Bcl2l14, Apoptosis facilitator Bcl-2-like protein 14, Mus musculus

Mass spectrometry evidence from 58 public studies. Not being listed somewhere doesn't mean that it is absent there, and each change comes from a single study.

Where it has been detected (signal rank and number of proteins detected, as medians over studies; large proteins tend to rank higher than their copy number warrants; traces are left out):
- saliva — #380 of 2200 (1 study)
- colon epithelium (Mus musculus with Citrobacter rodentium) — #1300 of 6300 (1 study)
- colon tuft cells — #520 of 830 (1 study)
- submandibular gland — #1100 of 3900 (1 study)
- morula — #1200 of 4300 (2 studies, 290 to 2100)
- intestinal crypts — #1200 of 3800 (2 studies, 490 to 2000)
- colon epithelial cells — #1700 of 5800 (4 studies, 850 to 2300)
- Paneth cells (Mus musculus with Salmonella enterica) — #1600 of 4600 (1 study)
- distal colon — #2000 of 6000 (1 study)
- Paneth cells — #1700 of 4600 (1 study)
- sublingual gland — #1600 of 3900 (1 study)
- intestinal epithelial cells — #2300 of 7300 (1 study)
- intestinal organoids — #2000 of 5300 (2 studies, 1900 to 2000)
- colon (Mus musculus with Citrobacter rodentium) — #1900 of 4700 (1 study)
- proximal colon — #2200 of 5900 (1 study)
- Th17 cells — #2300 of 6000 (1 study)
- colon — #2400 of 6100 (6 studies, 1500 to 3200)
- intestine — #2800 of 7600 (3 studies, 1300 to 4600)
- blastocyst — #2100 of 4200 (3 studies, 1400 to 2500)
- gastric epithelial cells — #2300 of 4400 (1 study)
- cecum — #2600 of 4200 (1 study)
- ileum — #3300 of 6100 (1 study)
- large intestine — #3700 of 7300 (1 study)
- small intestine epithelium — #3100 of 4900 (1 study)
- small intestine — #3400 of 6000 (2 studies, 3100 to 3700)
- CGR8 cells — #3500 of 6000 (1 study)
- lymph node T cells — #3800 of 7000 (1 study)
- MutuDC cells — #4100 of 6400 (1 study)
- spinal cord macrophages — #4700 of 8400 (1 study)
- lung — #5200 of 9700 (1 study)
- thymus — #4800 of 8000 (1 study)
- testis — #5000 of 8400 (1 study)
- stomach — #4800 of 7700 (3 studies, 2600 to 4800)

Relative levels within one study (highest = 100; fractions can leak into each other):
- blastocyst 100, morula 94, 8-cell embryo 67, late 2-cell embryo 47, down to late 1-cell embryo 19

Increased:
- mouse oocytes and preimplantation embryos; 8-cell embryo vs 4-cell embryo: 2.7-fold (n=3)
- splenic CD23+ B cells from mice, purified and stimulated in vitro; TLR9 ligand added vs none, in wild-type B cells stimulated with anti-IgM and anti-CD40: 1.4-fold (n=4)
- blastocysts from C57BL/6J female x PWK/PhJ male mice, cultured in vitro from 8-cell embryos vs full-grown oocytes of C57BL/6J female mice; blastocyst vs full-grown oocyte: quantified only in Blastocyst (n=2)
- FACS-sorted blood progenitor cells from mice; GATA-2 -77 enhancer mutant vs wild type: 3.7-fold (n=3)
- decellularized extracellular matrix of colon from mice; DSS colitis day 80 vs healthy: 5.6-fold (n=5)
- 46C mouse embryonic stem cells; 2i + LIF medium vs serum + LIF medium: 4.9-fold (n=2)
- MutuDC dendritic cell line from mouse; CpG vs mock: 2.7-fold (n=3)
- MutuDC dendritic cell line from mouse; bafilomycin A1 vs mock: 1.6-fold (n=3)
- phagosomes isolated from RAW264.7 mouse macrophages; IFN-γ activation vs resting: quantified only in IFN-γ (n=3)
- in vitro polarised CD4+ T cells from spleen and lymph nodes of mice; pathogenic Th2 (TSLP + anti-GITR) vs classical Th2 polarisation, in HDAC1 knockout cells: 2.3-fold (n=4)

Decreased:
- cytoplasmic fraction of bone marrow cells from INR leukemic mice co-cultured with bone marrow endothelial cells; Compound 27 Elovl1 inhibitor (5 days) vs vehicle: 1.8-fold (n=3)
- EpCAM+ colonic epithelial cells sorted from distal colon of C57BL/6 mice; wild-type C. rodentium-attached cells (6 dpi) vs uninfected: 3.1-fold (n=3)
- EpCAM+ colonic epithelial cells sorted from distal colon of C57BL/6 mice; CRM12 C. rodentium-attached cells (6 dpi) vs uninfected: 2.9-fold (n=3)
- EpCAM+ colonic epithelial cells sorted from distal colon of C57BL/6 mice; C. rodentium-attached vs non-attached cells, CRM12 infection at 6 dpi: 1.3-fold (n=3)
- mouse embryonic stem cells (E14TG2a) differentiated towards epiblast-like cells; 48 h of epiblast-like cell induction vs untreated: 3-fold (n=4)
- mouse embryonic stem cells (E14TG2a) differentiated towards epiblast-like cells; 72 h of epiblast-like cell induction vs untreated: 4.5-fold (n=4)
- mouse E14Tg2a embryonic stem cells; serum/LIF steady state vs 2iL ground state: quantified only in 2iL ground state (n=3)
- mouse E14Tg2a embryonic stem cells; epiblast-like stem cells (72 h) vs 2iL ground state: 3.2-fold (n=3)
- mouse E14Tg2a embryonic stem cells; 2iL to serum/LIF for 1 day vs 2iL: 3.5-fold (n=3)
- mouse E14Tg2a embryonic stem cells; 2iL to serum/LIF for 7 days vs 2iL: 4.9-fold (n=3); this study has 2 more such comparisons
- intestinal epithelial cells isolated from the colon of mice; wild-type Citrobacter rodentium infection vs uninfected: 1.4-fold (n=2)
- Lin-negative leukemia stem cells sorted from spleens of leukemic mice; Slc6a6 (TauT) knockout vs wild type: 1.7-fold (n=5)
- testes of adult mice; Mov10l1 conditional knockout vs littermate control: quantified only in Control (n=5)

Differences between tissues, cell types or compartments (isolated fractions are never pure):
- Mus musculus; cTECs vs mTECs: 3.6-fold lower (n=3)
- Mus musculus; pDC vs cDC1: 12-fold lower (n=4)

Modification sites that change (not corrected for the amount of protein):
- S108 phosphorylation (Q9CPT0): mouse embryonic stem cells (E14TG2a) differentiated towards epiblast-like cells; 72 h of epiblast-like cell induction vs untreated: quantified only in 0 min (n=4)
- S139 phosphorylation (Q9CPT0): mouse Ba/F3 pro-B cells expressing JAK2; EPO vs untreated, wild-type JAK2: 3.1-fold higher (n=4)
- S44 phosphorylation (Q9CPT0): mouse Ba/F3 pro-B cells expressing JAK2 V617F; Ybx1 shRNA knockdown vs non-targeting shRNA: 1.9-fold lower (n=4)
- S44 phosphorylation (Q9CPT0): mouse embryonic stem cells (E14TG2a) differentiated towards epiblast-like cells; 72 h of epiblast-like cell induction vs untreated: 3.6-fold lower (n=4)
- S44 phosphorylation (UID15080): mouse IB10 embryonic stem cells; 0.1 Gy X-rays vs unirradiated, 0.5 h after irradiation: 1.6-fold higher (n=6)